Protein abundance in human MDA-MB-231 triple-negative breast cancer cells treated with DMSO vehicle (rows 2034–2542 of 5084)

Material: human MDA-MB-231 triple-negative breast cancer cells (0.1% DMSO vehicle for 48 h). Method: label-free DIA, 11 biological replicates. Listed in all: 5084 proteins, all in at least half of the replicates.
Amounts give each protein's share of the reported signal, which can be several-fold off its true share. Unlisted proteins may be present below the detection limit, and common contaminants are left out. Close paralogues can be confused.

CPSF2 [Q9P2I0]; 68 ppm
SELENOH [Q8IZQ5]; 68 ppm
MRPL27 [Q9P0M9]; 68 ppm
ABI1 [Q8IZP0]; 68 ppm
LPCAT3 [Q6P1A2]; 68 ppm
RRP1B [Q14684]; 68 ppm
IGF2BP2 [Q9Y6M1]; 68 ppm
MICAL2 [O94851]; 68 ppm
COPS3 [Q9UNS2]; 68 ppm
DHRS7 [Q9Y394]; 68 ppm
DDX50 [Q9BQ39]; 68 ppm
ERAP2 [Q6P179]; 67 ppm
GNPNAT1 [Q96EK6]; 67 ppm
BAG3 [O95817]; 67 ppm
PUM1 [Q14671]; 67 ppm
MRPL18 [Q9H0U6]; 67 ppm
DNAJC10 [Q8IXB1]; 67 ppm
NUBP1 [P53384]; 67 ppm
MPDU1 [O75352]; 67 ppm
GYS1 [P13807]; 67 ppm
MRPL16 [Q9NX20]; 67 ppm
CLTA [P09496]; 67 ppm
SEC24B [O95487]; 67 ppm
CAST [P20810]; 67 ppm
NDUFC2 [O95298]; 67 ppm
POLD2 [P49005]; 67 ppm
TMED1 [Q13445]; 67 ppm
VAMP2 [P63027]; 67 ppm
TRMT10C [Q7L0Y3]; 67 ppm
TAX1BP3 [O14907]; 67 ppm
NDUFB3 [O43676]; 66 ppm
PMM2 [O15305]; 66 ppm
TMEM109 [Q9BVC6]; 66 ppm
SRSF10 [O75494]; 66 ppm
AP1S2 [P56377]; 66 ppm
NUP88 [Q99567]; 66 ppm
ISOC1 [Q96CN7]; 66 ppm
REEP5 [Q00765]; 66 ppm
BPNT1 [O95861]; 66 ppm
NAA50 [Q9GZZ1]; 66 ppm
TSG101 [Q99816]; 66 ppm
FRG1 [Q14331]; 66 ppm
ATAD1 [Q8NBU5]; 66 ppm
OSGEP [Q9NPF4]; 66 ppm
ROCK2 [O75116]; 66 ppm
DAP3 [P51398]; 66 ppm
SLC12A4 [Q9UP95]; 66 ppm
ROMO1 [P60602]; 66 ppm
ACOT13 [Q9NPJ3]; 66 ppm
ZNF706 [Q9Y5V0]; 66 ppm
PAPOLA [P51003]; 66 ppm
TUSC3 [Q13454]; 66 ppm
DNAJA1 [P31689]; 66 ppm
C11orf68 [Q9H3H3]; 66 ppm
EXOSC8 [Q96B26]; 66 ppm
MTX2 [O75431]; 65 ppm
SPR [P35270]; 65 ppm
CDH2 [P19022]; 65 ppm
IL1RAP [Q9NPH3]; 65 ppm
CYB5R1 [Q9UHQ9]; 65 ppm
ZNF598 [Q86UK7]; 65 ppm
AASDHPPT [Q9NRN7]; 65 ppm
MRPS12 [O15235]; 65 ppm
SMARCB1 [Q12824]; 65 ppm
STXBP3 [O00186]; 65 ppm
LSM3 [P62310]; 65 ppm
YIPF5 [Q969M3]; 65 ppm
PSMG2 [Q969U7]; 65 ppm
NMD3 [Q96D46]; 65 ppm
KIF1C [O43896]; 65 ppm
EXOC3 [O60645]; 65 ppm
NXF1 [Q9UBU9]; 65 ppm
PPM1G [O15355]; 65 ppm
FIS1 [Q9Y3D6]; 65 ppm
SLFN5 [Q08AF3]; 64 ppm
MTPN [P58546]; 64 ppm
FAM168A [Q92567]; 64 ppm, detected in 10 of 11
PDXK [O00764]; 64 ppm
MRPS30 [Q9NP92]; 64 ppm
UTP14A [Q9BVJ6]; 64 ppm
CLPTM1 [O96005]; 64 ppm
TBL1XR1 [Q9BZK7]; 64 ppm
UQCRQ [O14949]; 64 ppm
PIGT [Q969N2]; 64 ppm
FAM162A [Q96A26]; 64 ppm
EIF1AX [P47813]; 64 ppm
PARP4 [Q9UKK3]; 64 ppm
YBX3 [P16989]; 64 ppm
ZC3H15 [Q8WU90]; 64 ppm
MYD88 [Q99836]; 64 ppm
PSMG1 [O95456]; 64 ppm
TMEM14C [Q9P0S9]; 64 ppm
LARS2 [Q15031]; 64 ppm
QDPR [P09417]; 64 ppm
ARK2N [Q96B23]; 64 ppm
MTX1 [Q13505]; 64 ppm
SNW1 [Q13573]; 64 ppm
ASMTL [O95671]; 64 ppm
RAB1A [P62820]; 64 ppm
TUBGCP4 [Q9UGJ1]; 64 ppm, detected in 10 of 11
TMSB10 [P63313]; 64 ppm
SLC16A1 [P53985]; 64 ppm
TEX10 [Q9NXF1]; 64 ppm
CPD [O75976]; 64 ppm
HEBP2 [Q9Y5Z4]; 63 ppm
GLYR1 [Q49A26]; 63 ppm
COQ3 [Q9NZJ6]; 63 ppm
PPP1R13L [Q8WUF5]; 63 ppm
SLC27A4 [Q6P1M0]; 63 ppm
TLE3 [Q04726]; 63 ppm
GBP1 [P32455]; 63 ppm
HSD17B11 [Q8NBQ5]; 63 ppm
HIKESHI [Q53FT3]; 63 ppm
MRPL14 [Q6P1L8]; 63 ppm
SNX18 [Q96RF0]; 63 ppm
CLCN7 [P51798]; 63 ppm
NFKB2 [Q00653]; 63 ppm
AAR2 [Q9Y312]; 63 ppm
SHC1 [P29353]; 63 ppm
SWAP70 [Q9UH65]; 63 ppm
GSDME [O60443]; 63 ppm
THOC5 [Q13769]; 63 ppm
LSM4 [Q9Y4Z0]; 63 ppm
APOBEC3B [Q9UH17]; 63 ppm
NDUFS6 [O75380]; 63 ppm
WDR5 [P61964]; 63 ppm
DNPEP [Q9ULA0]; 63 ppm
VRK1 [Q99986]; 62 ppm
MAK16 [Q9BXY0]; 62 ppm
DHRS4 [Q9BTZ2]; 62 ppm
RRP9 [O43818]; 62 ppm
ADNP [Q9H2P0]; 62 ppm
IKBKB [O14920]; 62 ppm
NXN [Q6DKJ4]; 62 ppm
NUCB1 [Q02818]; 62 ppm
AACS [Q86V21]; 62 ppm
ABCC1 [P33527]; 62 ppm
PKN2 [Q16513]; 62 ppm
CPA4 [Q9UI42]; 62 ppm
FAM98B [Q52LJ0]; 62 ppm
UBFD1 [O14562]; 62 ppm
APOBEC3C [Q9NRW3]; 62 ppm
MRE11 [P49959]; 62 ppm
DNAJC2 [Q99543]; 62 ppm
SKIC8 [Q9GZS3]; 62 ppm
DCUN1D1 [Q96GG9]; 62 ppm
RPP38 [P78345]; 62 ppm
RPLP1 [P05386]; 62 ppm
TNPO3 [Q9Y5L0]; 62 ppm
SNRPB2 [P08579]; 62 ppm
DNAJC9 [Q8WXX5]; 62 ppm
POLR1A [O95602]; 62 ppm
CHMP2B [Q9UQN3]; 62 ppm
ABT1 [Q9ULW3]; 62 ppm
ACOT1 [Q86TX2]; 61 ppm
NDUFS8 [O00217]; 61 ppm
FBXO22 [Q8NEZ5]; 61 ppm
CPSF1 [Q10570]; 61 ppm
LGALS8 [O00214]; 61 ppm
DCUN1D5 [Q9BTE7]; 61 ppm
OGT [O15294]; 61 ppm
UTP20 [O75691]; 61 ppm
SCO1 [O75880]; 61 ppm
CHMP1B [Q7LBR1]; 61 ppm
HCCS [P53701]; 61 ppm
SLAIN2 [Q9P270]; 61 ppm
SUPT4H1 [P63272]; 61 ppm
ANAPC1 [Q9H1A4]; 61 ppm
XPO5 [Q9HAV4]; 61 ppm
PPP2R1B [P30154]; 61 ppm
DDI2 [Q5TDH0]; 61 ppm
TRAPPC5 [Q8IUR0]; 61 ppm
RBPJ [Q06330]; 60 ppm
KPNA3 [O00505]; 60 ppm
TST [Q16762]; 60 ppm
MIEF1 [L0R8F8]; 60 ppm
HS2ST1 [Q7LGA3]; 60 ppm
NAT14 [Q8WUY8]; 60 ppm
RCL1 [Q9Y2P8]; 60 ppm
CDC73 [Q6P1J9]; 60 ppm
STX4 [Q12846]; 60 ppm
LYN [P07948]; 60 ppm
NELFA [Q9H3P2]; 60 ppm
NUP58 [Q9BVL2]; 60 ppm
PXN [P49023]; 60 ppm
HP1BP3 [Q5SSJ5]; 60 ppm
BRD4 [O60885]; 60 ppm
STAT6 [P42226]; 60 ppm
RBM22 [Q9NW64]; 60 ppm
SMAP1 [Q8IYB5]; 60 ppm
MTHFD1L [Q6UB35]; 60 ppm
BCKDHA [P12694]; 60 ppm
TSNAX [Q99598]; 60 ppm
ASPSCR1 [Q9BZE9]; 60 ppm
RAB3GAP2 [Q9H2M9]; 60 ppm
TP53BP1 [Q12888]; 60 ppm
JMJD6 [Q6NYC1]; 60 ppm
SARS2 [Q9NP81]; 60 ppm
PPP4R1 [Q8TF05]; 60 ppm
ECI2 [O75521]; 59 ppm
SP100 [P23497]; 59 ppm
MGST3 [O14880]; 59 ppm
CDC42BPA [Q5VT25]; 59 ppm
WDR6 [Q9NNW5]; 59 ppm
POLR2H [P52434]; 59 ppm
RRS1 [Q15050]; 59 ppm
SRPK1 [Q96SB4]; 59 ppm
EI24 [O14681]; 59 ppm
BAZ1B [Q9UIG0]; 59 ppm
TRIP4 [Q15650]; 59 ppm
MAP1LC3B2/MAP1LC3B [A6NCE7]; 59 ppm
CMSS1 [Q9BQ75]; 59 ppm
RPRD1A [Q96P16]; 59 ppm
THEM6 [Q8WUY1]; 59 ppm
MAVS [Q7Z434]; 59 ppm
CDK2 [P24941]; 59 ppm
NIFK [Q9BYG3]; 59 ppm
TMT1A [Q9H8H3]; 59 ppm
MAPK14 [Q16539]; 59 ppm
RIOX2 [Q8IUF8]; 59 ppm
TBC1D15 [Q8TC07]; 59 ppm
MACF1 [Q9UPN3]; 59 ppm
NDUFB5 [O43674]; 58 ppm
SRP19 [P09132]; 58 ppm
RHEB [Q15382]; 58 ppm
GIGYF2 [Q6Y7W6]; 58 ppm
MRPL21 [Q7Z2W9]; 58 ppm
TOR1A [O14656]; 58 ppm
RHOT1 [Q8IXI2]; 58 ppm
SCAF8 [Q9UPN6]; 58 ppm
SH3PXD2B [A1X283]; 58 ppm
MRPS7 [Q9Y2R9]; 58 ppm
GTPBP1 [O00178]; 58 ppm
FNDC3B [Q53EP0]; 58 ppm
INTS3 [Q68E01]; 58 ppm
M6PR [P20645]; 58 ppm
TBL2 [Q9Y4P3]; 58 ppm
ARID1B [Q8NFD5]; 58 ppm
PSPH [P78330]; 58 ppm
CAVIN2 [O95810]; 57 ppm
CWC15 [Q9P013]; 57 ppm
ARB2A [Q8WUF8]; 57 ppm
ARMC8 [Q8IUR7]; 57 ppm
PRCP [P42785]; 57 ppm
TCOF1 [Q13428]; 57 ppm
RNF213 [Q63HN8]; 57 ppm
TRIO [O75962]; 57 ppm
FIP1L1 [Q6UN15]; 57 ppm
GNB4 [Q9HAV0]; 57 ppm
SCPEP1 [Q9HB40]; 57 ppm
LAMC1 [P11047]; 57 ppm
UTP15 [Q8TED0]; 57 ppm
CHERP [Q8IWX8]; 57 ppm
SPRYD4 [Q8WW59]; 57 ppm
SLC37A4 [O43826]; 57 ppm
RACGAP1 [Q9H0H5]; 57 ppm
POLA1 [P09884]; 57 ppm
ALCAM [Q13740]; 57 ppm
SMAD4 [Q13485]; 57 ppm
CSK [P41240]; 57 ppm
NEDD4 [P46934]; 57 ppm
FBXO7 [Q9Y3I1]; 56 ppm
ABCB10 [Q9NRK6]; 56 ppm
BOLA2 [Q9H3K6]; 56 ppm
CDC23 [Q9UJX2]; 56 ppm
GPRC5C [Q9NQ84]; 56 ppm, detected in 10 of 11
CHMP1A [Q9HD42]; 56 ppm
SAAL1 [Q96ER3]; 56 ppm
SIN3A [Q96ST3]; 56 ppm
LNPEP [Q9UIQ6]; 56 ppm
SYMPK [Q92797]; 56 ppm
ACAA1 [P09110]; 56 ppm
MRPL45 [Q9BRJ2]; 56 ppm
TARS2 [Q9BW92]; 56 ppm
NENF [Q9UMX5]; 56 ppm
FTL [P02792]; 56 ppm
THOC2 [Q8NI27]; 56 ppm
NDUFA11 [Q86Y39]; 56 ppm
SMAP2 [Q8WU79]; 56 ppm
CLINT1 [Q14677]; 56 ppm
MSH2 [P43246]; 56 ppm
AARSD1 [Q9BTE6]; 56 ppm
PITRM1 [Q5JRX3]; 56 ppm
TRIM65 [Q6PJ69]; 56 ppm
PARN [O95453]; 56 ppm
ZNF622 [Q969S3]; 56 ppm
POLR2C [P19387]; 56 ppm
GLB1 [P16278]; 56 ppm
CCN1 [O00622]; 56 ppm
PBRM1 [Q86U86]; 56 ppm
CHLSN [Q9BRJ6]; 55 ppm
UBA5 [Q9GZZ9]; 55 ppm
IFITM1 [P13164]; 55 ppm
SRC [P12931]; 55 ppm
FHL3 [Q13643]; 55 ppm
NDUFB11 [Q9NX14]; 55 ppm
ATAD3B [Q5T9A4]; 55 ppm
CBX5 [P45973]; 55 ppm
CTBP2 [P56545]; 55 ppm
PIR [O00625]; 55 ppm
MGAT1 [P26572]; 55 ppm
ITGB5 [P18084]; 55 ppm
MRPS27 [Q92552]; 55 ppm
STRN4 [Q9NRL3]; 55 ppm
RETSAT [Q6NUM9]; 55 ppm
SCYL1 [Q96KG9]; 55 ppm
NIT1 [Q86X76]; 55 ppm
RAB3GAP1 [Q15042]; 55 ppm
NOL6 [Q9H6R4]; 55 ppm
TMEM165 [Q9HC07]; 55 ppm
NPLOC4 [Q8TAT6]; 55 ppm
GBF1 [Q92538]; 55 ppm
MT-ND4 [P03905]; 54 ppm
XPNPEP1 [Q9NQW7]; 54 ppm
SUN1 [O94901]; 54 ppm
RCOR1 [Q9UKL0]; 54 ppm
ZNF638 [Q14966]; 54 ppm
ERAL1 [O75616]; 54 ppm
APOO [Q9BUR5]; 54 ppm
ACY1 [Q03154]; 54 ppm
PLRG1 [O43660]; 54 ppm
MRI1 [Q9BV20]; 54 ppm
POLR1G [O15446]; 54 ppm
ACOT9 [Q9Y305]; 54 ppm
SUMF2 [Q8NBJ7]; 54 ppm
ERGIC2 [Q96RQ1]; 54 ppm
ATG3 [Q9NT62]; 54 ppm
UBE2H [P62256]; 54 ppm
DPF2 [Q92785]; 54 ppm
STK24 [Q9Y6E0]; 54 ppm
HRAS [P01112]; 54 ppm
CMTR1 [Q8N1G2]; 54 ppm
BRI3BP [Q8WY22]; 54 ppm
NUDT1 [P36639]; 54 ppm
POLD1 [P28340]; 54 ppm
CCDC50 [Q8IVM0]; 54 ppm
RP2 [O75695]; 54 ppm
GSK3B [P49841]; 54 ppm
FAM3C [Q92520]; 54 ppm
NADK2 [Q4G0N4]; 54 ppm
EXOC4 [Q96A65]; 54 ppm
AKAP13 [Q12802]; 54 ppm
TPD52 [P55327]; 54 ppm
CCDC9 [Q9Y3X0]; 54 ppm
MRPS18B [Q9Y676]; 54 ppm
GAA [P10253]; 54 ppm
CSTF2T [Q9H0L4]; 54 ppm
LRRC57 [Q8N9N7]; 54 ppm
TXNDC9 [O14530]; 53 ppm
DECR2 [Q9NUI1]; 53 ppm
CDH13 [P55290]; 53 ppm
SRSF5 [Q13243]; 53 ppm
CHRAC1 [Q9NRG0]; 53 ppm
PPIC [P45877]; 53 ppm
TRMT1 [Q9NXH9]; 53 ppm
CTSL [P07711]; 53 ppm
OGFR [Q9NZT2]; 53 ppm
SYNJ2BP [P57105]; 53 ppm
GADD45GIP1 [Q8TAE8]; 53 ppm
TFB1M [Q8WVM0]; 53 ppm
ANKHD1 [Q8IWZ3]; 53 ppm
PNO1 [Q9NRX1]; 53 ppm
PURA [Q00577]; 53 ppm
AP3M1 [Q9Y2T2]; 53 ppm
LSM12 [Q3MHD2]; 53 ppm
NDRG3 [Q9UGV2]; 53 ppm
NUMB [P49757]; 53 ppm
THOC6 [Q86W42]; 53 ppm
RUFY1 [Q96T51]; 52 ppm
PATL1 [Q86TB9]; 52 ppm
GABPA [Q06546]; 52 ppm
SLC44A2 [Q8IWA5]; 52 ppm
SMARCE1 [Q969G3]; 52 ppm
UTP6 [Q9NYH9]; 52 ppm
USP24 [Q9UPU5]; 52 ppm
RNF2 [Q99496]; 52 ppm
DERA [Q9Y315]; 52 ppm
MYO1C [O00159]; 52 ppm
ATP6V1H [Q9UI12]; 52 ppm
OSBP [P22059]; 52 ppm
PPP2R5C [Q13362]; 52 ppm
SMAD2 [Q15796]; 52 ppm
MRPS18A [Q9NVS2]; 52 ppm
OXNAD1 [Q96HP4]; 52 ppm
GOLPH3 [Q9H4A6]; 52 ppm
MTCH1 [Q9NZJ7]; 52 ppm
RPS19BP1 [Q86WX3]; 52 ppm
NME3 [Q13232]; 52 ppm
EXOC2 [Q96KP1]; 52 ppm
ARFIP1 [P53367]; 52 ppm
BCAS2 [O75934]; 52 ppm
DHPS [P49366]; 52 ppm
FKBP8 [Q14318]; 52 ppm
ANAPC7 [Q9UJX3]; 52 ppm
FN3KRP [Q9HA64]; 52 ppm
TP53I3 [Q53FA7]; 52 ppm
ATP6V1C1 [P21283]; 52 ppm
TYMS [P04818]; 52 ppm
AIG1 [Q9NVV5]; 52 ppm
BUD31 [P41223]; 52 ppm
SAR1B [Q9Y6B6]; 52 ppm
IMP4 [Q96G21]; 52 ppm
NEMF [O60524]; 52 ppm
P3H4 [Q92791]; 52 ppm
PAF1 [Q8N7H5]; 52 ppm
RPS6KA1 [Q15418]; 52 ppm
ERMP1 [Q7Z2K6]; 52 ppm
FCF1 [Q9Y324]; 52 ppm
MBNL2 [Q5VZF2]; 51 ppm
AGFG1 [P52594]; 51 ppm
FKBP11 [Q9NYL4]; 51 ppm
NFYC [Q13952]; 51 ppm
B2M [P61769]; 51 ppm
WTAP [Q15007]; 51 ppm
UQCC1 [Q9NVA1]; 51 ppm
MON2 [Q7Z3U7]; 51 ppm
LLGL1 [Q15334]; 51 ppm
NUDCD3 [Q8IVD9]; 51 ppm
EIF2B2 [P49770]; 51 ppm
SURF1 [Q15526]; 51 ppm
LRWD1 [Q9UFC0]; 51 ppm
UBQLN2 [Q9UHD9]; 51 ppm
GNA13 [Q14344]; 51 ppm
CDK9 [P50750]; 51 ppm
RBMS2 [Q15434]; 51 ppm
RRAGA [Q7L523]; 51 ppm
CIAO2A [Q9H5X1]; 51 ppm
CPT1A [P50416]; 51 ppm
GSPT2 [Q8IYD1]; 51 ppm
LAMTOR2 [Q9Y2Q5]; 51 ppm
UBXN7 [O94888]; 51 ppm
VMP1 [Q96GC9]; 51 ppm
CNOT2 [Q9NZN8]; 51 ppm
SART1 [O43290]; 51 ppm
ANKFY1 [Q9P2R3]; 50 ppm
ERI3 [O43414]; 50 ppm
RIPK1 [Q13546]; 50 ppm
DGKA [P23743]; 50 ppm
BCKDK [O14874]; 50 ppm
BASP1 [P80723]; 50 ppm
EPHB2 [P29323]; 50 ppm
KGD4 [P82909]; 50 ppm
UBE2E1 [P51965]; 50 ppm
RIDA [P52758]; 50 ppm
XAB2 [Q9HCS7]; 50 ppm
PSMF1 [Q92530]; 50 ppm
CTR9 [Q6PD62]; 50 ppm
AAK1 [Q2M2I8]; 50 ppm
THUMPD3 [Q9BV44]; 50 ppm
NECAP2 [Q9NVZ3]; 50 ppm
NUP43 [Q8NFH3]; 50 ppm
ERGIC3 [Q9Y282]; 50 ppm
DCTN4 [Q9UJW0]; 50 ppm
VPS11 [Q9H270]; 50 ppm
RBM42 [Q9BTD8]; 50 ppm
NDUFB8 [O95169]; 50 ppm
SYNE2 [Q8WXH0]; 50 ppm
SNRPC [P09234]; 50 ppm
TIPRL [O75663]; 50 ppm
CSNK1A1 [P48729]; 50 ppm
IL6ST [P40189]; 50 ppm
DES [P17661]; 50 ppm
ARFGAP3 [Q9NP61]; 50 ppm
PRPS2 [P11908]; 50 ppm
TMEM192 [Q8IY95]; 50 ppm
MRPL49 [Q13405]; 50 ppm
LDLR [P01130]; 50 ppm
ERBIN [Q96RT1]; 50 ppm
SF3B4 [Q15427]; 50 ppm
TMEM205 [Q6UW68]; 49 ppm
AGTRAP [Q6RW13]; 49 ppm
ASF1A [Q9Y294]; 49 ppm
ARHGAP35 [Q9NRY4]; 49 ppm
PITHD1 [Q9GZP4]; 49 ppm
METAP1 [P53582]; 49 ppm
COX7A2L [O14548]; 49 ppm
MICALL2 [Q8IY33]; 49 ppm
CCS [O14618]; 49 ppm
CUL4A [Q13619]; 49 ppm
DYNLT1 [P63172]; 49 ppm
NUMBL [Q9Y6R0]; 49 ppm
RABGGTA [Q92696]; 49 ppm
FBXO30 [Q8TB52]; 49 ppm
ZFR [Q96KR1]; 49 ppm
EMC3 [Q9P0I2]; 49 ppm
MORC2 [Q9Y6X9]; 49 ppm
NIF3L1 [Q9GZT8]; 49 ppm
SNX17 [Q15036]; 49 ppm
CLPB [Q9H078]; 49 ppm
SQSTM1 [Q13501]; 49 ppm
NDUFA6 [P56556]; 49 ppm
NEK7 [Q8TDX7]; 49 ppm
PEF1 [Q9UBV8]; 49 ppm
HMGCL [P35914]; 49 ppm
QPCTL [Q9NXS2]; 49 ppm
SLC25A15 [Q9Y619]; 49 ppm
S100A16 [Q96FQ6]; 48 ppm
UBE3C [Q15386]; 48 ppm
GPX4 [P36969]; 48 ppm
ABCB7 [O75027]; 48 ppm
UTP25 [Q68CQ4]; 48 ppm
CHD1 [O14646]; 48 ppm
RTF1 [Q92541]; 48 ppm
BICD2 [Q8TD16]; 48 ppm
SLC39A10 [Q9ULF5]; 48 ppm
GEMIN4 [P57678]; 48 ppm
RRP8 [O43159]; 48 ppm
SLC7A1 [P30825]; 48 ppm
CROT [Q9UKG9]; 48 ppm